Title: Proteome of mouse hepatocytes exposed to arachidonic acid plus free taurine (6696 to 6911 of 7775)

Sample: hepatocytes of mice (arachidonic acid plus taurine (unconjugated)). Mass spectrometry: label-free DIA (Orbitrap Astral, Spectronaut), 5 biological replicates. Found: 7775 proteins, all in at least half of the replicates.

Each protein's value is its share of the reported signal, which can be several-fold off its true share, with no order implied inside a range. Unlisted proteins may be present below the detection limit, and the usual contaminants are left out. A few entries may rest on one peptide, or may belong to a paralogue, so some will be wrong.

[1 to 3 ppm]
* Aar2 – Protein AAR2 homolog [Q9D2V5]
* Abi3 – ABI gene family member 3 [Q8BYZ1]
* Acbd4 – Acyl-Coenzyme A binding domain containing 4 [A2AHR2]
* Adgrf1 – Adhesion G-protein coupled receptor F1 [Q8VEC3]
* Agtrap – Type-1 angiotensin II receptor-associated protein [Q9WVK0]
* Ahdc1 – Transcription factor Gibbin [Q6PAL7]
* Ajuba – LIM domain-containing protein ajuba [Q91XC0]
* Ankib1 – Ankyrin repeat and IBR domain-containing protein 1 [Q6ZPS6]
* Ap4b1 – AP-4 complex subunit beta-1 [Q9WV76]
* Arel1 – Apoptosis-resistant E3 ubiquitin protein ligase 1 [Q8CHG5]
* Arl6 – ADP-ribosylation factor-like protein 6 [O88848]
* Asap1 – Arf-GAP with SH3 domain, ANK repeat and PH domain-containing protein 1 [Q9QWY8]
* Asf1a – Histone chaperone ASF1A [Q9CQE6]
* Bcam – Basal cell adhesion molecule [Q9R069]
* Bcl7b – B-cell CLL/lymphoma 7 protein family member B [Q921K9]
* Bco1 – Beta,beta-carotene 15,15'-dioxygenase [Q9JJS6]
* Btbd9 – BTB/POZ domain-containing protein 9 [Q8C726]
* Capg – Macrophage-capping protein [P24452]
* Capn7 – Calpain-7 [Q9R1S8]
* Cd44 – CD44 antigen [P15379]
* Cdc26 – Anaphase-promoting complex subunit CDC26 [Q99JP4]
* Cdkn1b – Cyclin-dependent kinase inhibitor 1B [P46414]
* Cep43 – Centrosomal protein 43 [Q66JX5]
* Cers6 – Ceramide synthase 6 [Q8C172]
* Chsy3 – Chondroitin sulfate synthase 3 [Q5DTK1]
* Cmtm3 – CKLF-like MARVEL transmembrane domain-containing protein 3 [Q99LJ5]
* Cradd – Death domain-containing protein CRADD [O88843]
* Dbn1 – Drebrin [Q9QXS6]
* Dcp2 – m7GpppN-mRNA hydrolase [Q9CYC6]
* Dcun1d5 – DCN1-like protein 5 [Q9CXV9]
* Dhx40 – Probable ATP-dependent RNA helicase DHX40 [Q6PE54]
* Dnph1 – 5-hydroxymethyl-dUMP N-hydrolase [Q80VJ3]
* Dock5 – Dedicator of cytokinesis protein 5 [B2RY04]
* Dph2 – 2-(3-amino-3-carboxypropyl)histidine synthase subunit 2 [Q9CR25]
* Dph5 – Diphthine methyl ester synthase [Q9CWQ0]
* Dtnbp1 – Dysbindin [Q91WZ8]
* Egr1 – Early growth response protein 1 [P08046]
* Eif1ad – Probable RNA-binding protein EIF1AD [Q3THJ3]
* Ercc5 – DNA excision repair protein ERCC-5 [P35689]
* Erf – ETS domain-containing transcription factor ERF [P70459]
* Etnk1 – Ethanolamine kinase 1 [Q9D4V0]
* Fbxo7 – F-box only protein 7 [Q3U7U3]
* Fcgr1 – High affinity immunoglobulin gamma Fc receptor I [P26151]
* Frk – Tyrosine-protein kinase FRK [Q922K9]
* Frmd4b – FERM domain-containing protein 4B [Q920B0]
* Gab1 – GRB2-associated-binding protein 1 [Q9QYY0]
* Gabpb1 – GA-binding protein subunit beta-1 [Q00420]
* Gemin2 – Gem-associated protein 2 [Q9CQQ4]
* Gimap8 – GTPase IMAP family member 8 [Q75N62]
* Gipc1 – PDZ domain-containing protein GIPC1 [Q9Z0G0]
* Gltp – Glycolipid transfer protein [Q9JL62]
* Hmbox1 – Homeobox-containing protein 1 [Q8BJA3]
* Ids – Iduronate 2-sulfatase [Q08890]
* Ifit3b – Interferon-induced protein with tetratricopeptide repeats 3B [E9PV48]
* Ift20 – Intraflagellar transport protein 20 homolog [Q61025]
* Iglc1 – Ig lambda-1 chain C region [P01843]
* Ino80b – INO80 complex subunit B [Q99PT3]
* Irf6 – Interferon regulatory factor 6 [P97431]
* Itga2b – Integrin alpha-IIb [Q9QUM0]
* Itga7 – Integrin alpha-7 [Q61738]
* Itm2c – Integral membrane protein 2C [Q91VK4]
* Itpk1 – Inositol-tetrakisphosphate 1-kinase [Q8BYN3]
* Klc1 – Kinesin light chain 1 [O88447]
* Klc2 – Kinesin light chain 2 [O88448]
* Lats1 – Serine/threonine-protein kinase LATS1 [Q8BYR2]
* Leprot – Leptin receptor gene-related protein [O89013]
* Lgalsl – Galectin-related protein [Q8VED9]
* Lyset – Lysosomal enzyme trafficking factor [Q8BH26]
* Maged1 – Melanoma-associated antigen D1 [Q9QYH6]
* Med10 – Mediator of RNA polymerase II transcription subunit 10 [Q9CXU0]
* Med18 – Mediator of RNA polymerase II transcription subunit 18 [Q9CZ82]
* Med7 – Mediator of RNA polymerase II transcription subunit 7 [Q9CZB6]
* Med9 – Mediator of RNA polymerase II transcription subunit 9 [Q8VCS6]
* Mettl1 – tRNA (guanine-N(7)-)-methyltransferase [Q9Z120]
* Mindy3 – Ubiquitin carboxyl-terminal hydrolase MINDY-3 [Q9CV28]
* Mmadhc – Cobalamin trafficking protein CblD [Q99LS1]
* Mrpl52 – Large ribosomal subunit protein mL52 [Q9D0Y8]
* Mycbp2 – E3 ubiquitin-protein ligase MYCBP2 [Q7TPH6]
* Mzt2 – Mitotic-spindle organizing protein 2 [Q9CQ25]
* Naa60 – N-alpha-acetyltransferase 60 [Q9DBU2]
* Nab1 – NGFI-A-binding protein 1 [Q61122]
* Nabp2 – SOSS complex subunit B1 [Q8R2Y9]
* Nacc1 – Nucleus accumbens-associated protein 1 [Q7TSZ8]
* Nanp – N-acylneuraminate-9-phosphatase [Q9CPT3]
* Nat9 – Alpha/beta-tubulin-N-acetyltransferase 9 [Q3UG98]
* Nbr1 – Next to BRCA1 gene 1 protein [P97432]
* Ncf1 – Neutrophil cytosol factor 1 [Q09014]
* Nf2 – Merlin [P46662]
* Nosip – Nitric oxide synthase-interacting protein [Q9D6T0]
* Nrbp1 – Nuclear receptor-binding protein [Q99J45]
* Nt5dc1 – 5'-nucleotidase domain-containing protein 1 [Q8C5P5]
* Ntaq1 – Protein N-terminal glutamine amidohydrolase [Q80WB5]
* Nudt3 – Diphosphoinositol polyphosphate phosphohydrolase 1 [Q9JI46]
* Oaf – Out at first protein homolog [Q8QZR4]
* Paxx – Protein PAXX [Q8K0Y7]
* Pdcl – Phosducin-like protein [Q9DBX2]
* Pde6d – Retinal rod rhodopsin-sensitive cGMP 3',5'-cyclic phosphodiesterase subunit delta [O55057]
* Pfkfb2 – 6-phosphofructo-2-kinase/fructose-2,6-bisphosphatase 2 [P70265]
* Pggt1b – Geranylgeranyl transferase type-1 subunit beta [Q8BUY9]
* Pgm2l1 – Glucose 1,6-bisphosphate synthase [Q8CAA7]
* Pithd1 – PITH domain-containing protein 1 [Q8BWR2]
* Pld2 – Phospholipase D2 [P97813]
* Plgrkt – Plasminogen receptor (KT) [Q9D3P8]
* Plod2 – Procollagen-lysine,2-oxoglutarate 5-dioxygenase 2 [Q9R0B9]
* Ppbp – Chemokine subfamily B Cys-X-Cys [Q9EQI5]
* Prelid1 – PRELI domain-containing protein 1, mitochondrial [Q8R107]
* Prelid3b – PRELI domain containing protein 3B [Q9CYY7]
* Proser2 – Proline and serine-rich protein 2 [Q8C5R2]
* Prr3 – Proline-rich protein 3 [Q811B5]
* Ptgr1 – Prostaglandin reductase 1 [Q91YR9]
* Q922M7 – Ashwin
* Q9CWU4 – UPF0690 protein C1orf52 homolog
* Raet1d – Retinoic acid early-inducible protein 1-delta [Q9JI58]
* Rbck1 – RanBP-type and C3HC4-type zinc finger-containing protein 1 [Q9WUB0]
* Rbpj – Recombining binding protein suppressor of hairless [P31266]
* Rel – Proto-oncogene c-Rel [P15307]
* Repin1 – DNA-binding protein REPIN1 [Q5U4E2]
* Rffl – E3 ubiquitin-protein ligase rififylin [Q6ZQM0]
* Rfxap – Regulatory factor X-associated protein [Q8VCG9]
* Ripk3 – Receptor-interacting serine/threonine-protein kinase 3 [Q9QZL0]
* Ripor1 – Rho family-interacting cell polarization regulator 1 [Q68FE6]
* Rnf145 – RING finger protein 145 [Q5SWK7]
* Rogdi – Protein rogdi homolog [Q3TDK6]
* Rpp14 – Ribonuclease P protein subunit p14 [Q9CQH8]
* Saal1 – Protein SAAL1 [Q9D2C2]
* Sec14l1 – SEC14-like protein 1 [A8Y5H7]
* Selenow – Selenoprotein W [P63300]
* Senp1 – Sentrin-specific protease 1 [P59110]
* Setdb2 – Histone-lysine N-methyltransferase SETDB2 [Q8C267]
* Sgsh – Heparan N-sulfatase [Q9EQ08]
* Slc25a29 – Mitochondrial basic amino acids transporter [Q8BL03]
* Smad3 – Mothers against decapentaplegic homolog 3 [Q8BUN5]
* Smap – Small acidic protein [Q9R0P4]
* Smg7 – Nonsense-mediated mRNA decay factor SMG7 [Q5RJH6]
* Smim11 – Small integral membrane protein 11 [Q99J19]
* Sos1 – Son of sevenless homolog 1 [Q62245]
* Spats2 – Spermatogenesis-associated serine-rich protein 2 [Q8K1N4]
* St6galnac6 – Alpha-N-acetylgalactosaminide alpha-2,6-sialyltransferase 6 [Q9JM95]
* Syk – Tyrosine-protein kinase SYK [P48025]
* Tbce – Tubulin-specific chaperone E [Q8CIV8]
* Tdg – G/T mismatch-specific thymine DNA glycosylase [P56581]
* Tdrp – Testis development-related protein [Q8C5P7]
* Tesk2 – Dual specificity testis-specific protein kinase 2 [Q8VCT9]
* Tfe3 – Transcription factor E3 [Q64092]
* Timd2 – T-cell immunoglobulin and mucin domain-containing protein 2 [Q8R183]
* Tinf2 – TERF1-interacting nuclear factor 2 [Q9QXG9]
* Tle3 – Transducin-like enhancer protein 3 [Q08122]
* Tmem39b – Transmembrane protein 39B [Q810L4]
* Tnfrsf10b – Tumor necrosis factor receptor superfamily member 10B [Q9QZM4]
* Tspan15 – Tetraspanin-15 [F7BWT7]
* Ube2v2 – Ubiquitin-conjugating enzyme E2 variant 2 [Q9D2M8]
* Uimc1 – BRCA1-A complex subunit RAP80 [Q5U5Q9]
* Usp25 – Ubiquitin carboxyl-terminal hydrolase 25 [P57080]
* Uxt – Protein UXT [Q9WTZ0]
* Vav2 – Guanine nucleotide exchange factor VAV2 [Q60992]
* Vsig4 – V-set and immunoglobulin domain containing 4 [F6TUL9]
* Xpr1 – Solute carrier family 53 member 1 [Q9Z0U0]
* Xxylt1 – Xyloside xylosyltransferase 1 [Q3U4G3]
* Zbtb8os – Protein archease [Q505B7]
* Zcchc9 – Zinc finger CCHC domain-containing protein 9 [Q8R1J3]
* Zdhhc18 – Palmitoyltransferase ZDHHC18 [Q5Y5T2]
* Zfp871 – Zinc finger protein 871 [G5E905]
* Znf143 – Zinc finger protein 143 [O70230]
* Znf346 – Zinc finger protein 346 [Q9R0B7]
* Znhit3 – Zinc finger HIT domain-containing protein 3 [Q9CQK1]
* Zscan21 – Zinc finger and SCAN domain-containing protein 21 [Q07231]

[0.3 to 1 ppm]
* Acd – Adrenocortical dysplasia protein [Q5EE38]
* Akap7 – A-kinase anchor protein 7 isoform gamma [Q7TN79]
* Bcat2 – Branched-chain-amino-acid aminotransferase, mitochondrial [O35855]
* Cacfd1 – Calcium channel flower homolog [Q8BG21]
* Calhm2 – Calcium homeostasis modulator protein 2 [Q8VEC4]
* Cbfb – Core-binding factor subunit beta [Q08024]
* Cnot8 – CCR4-NOT transcription complex subunit 8 [Q9D8X5]
* Cops7b – COP9 signalosome complex subunit 7b [Q8BV13]
* Dcun1d1 – DCN1-like protein 1 [Q9QZ73]
* Ddx19b – RNA helicase [Q8R3C7]
* Ddx60 – DExD/H box helicase 60 [E9PZQ1]
* Dgke – Diacylglycerol kinase epsilon [Q9R1C6]
* Dusp11 – RNA/RNP complex-1-interacting phosphatase [Q6NXK5]
* Dym – Dymeclin [Q8CHY3]
* Elovl7 – Very long chain fatty acid elongase 7 [Q9D2Y9]
* Fhl3 – Four and a half LIM domains protein 3 [Q9R059]
* Fibp – Acidic fibroblast growth factor intracellular-binding protein [Q9JI19]
* Fosb – Protein FosB [P13346]
* Fosl2 – Fos-related antigen 2 [P47930]
* Ganc – Neutral alpha-glucosidase C [Q8BVW0]
* Gpatch4 – G patch domain-containing protein 4 [Q3TFK5]
* Gsdme – Gasdermin-E [Q9Z2D3]
* Hat1 – Histone acetyltransferase type B catalytic subunit [Q8BY71]
* Iap – IgE-binding protein [P03975]
* Kctd21 – BTB/POZ domain-containing protein KCTD21 [Q3URF8]
* Lsm10 – U7 snRNA-associated Sm-like protein LSm10 [Q8QZX5]
* Mfsd8 – Major facilitator superfamily domain-containing protein 8 [Q8BH31]
* Nf1 – Neurofibromin [Q04690]
* Nthl1 – Endonuclease III-like protein 1 [O35980]
* Paqr7 – Membrane progestin receptor alpha [Q80ZE4]
* Plp2 – Proteolipid protein 2 [Q9R1Q7]
* Polk – DNA polymerase kappa [Q9QUG2]
* Pop7 – Ribonuclease P protein subunit p20 [Q9DCH2]
* Riok2 – Serine/threonine-protein kinase RIO2 [Q9CQS5]
* Sh3tc1 – SH3 domain and tetratricopeptide repeats 1 [G3X9F6]
* Shkbp1 – SH3KBP1-binding protein 1 [Q6P7W2]
* Sod3 – Extracellular superoxide dismutase [Cu-Zn] [O09164]
* Sowahb – Ankyrin repeat domain-containing protein SOWAHB [Q8BZW2]
* Taf2 – Transcription initiation factor TFIID subunit 2 [Q8C176]
* Tmem102 – Transmembrane protein 102 [Q3UPR7]
* Tmem263 – Transmembrane protein 263 [Q9DAM7]
* Tsr3 – 18S rRNA aminocarboxypropyltransferase [Q5HZH2]
* Vav1 – Proto-oncogene vav [P27870]
* Vipas39 – Spermatogenesis-defective protein 39 homolog [Q8BGQ1]
* Wwp2 – NEDD4-like E3 ubiquitin-protein ligase WWP2 [Q9DBH0]
* Xk – Endoplasmic reticulum membrane adapter protein XK [Q9QXY7]
* Zdhhc21 – Palmitoyltransferase ZDHHC21 [Q9D270]
* Zdhhc7 – Palmitoyltransferase ZDHHC7 [Q91WU6]
* Zfand6 – AN1-type zinc finger protein 6 [Q9DCH6]
* Znf385a – Zinc finger protein 385A [Q8VD12]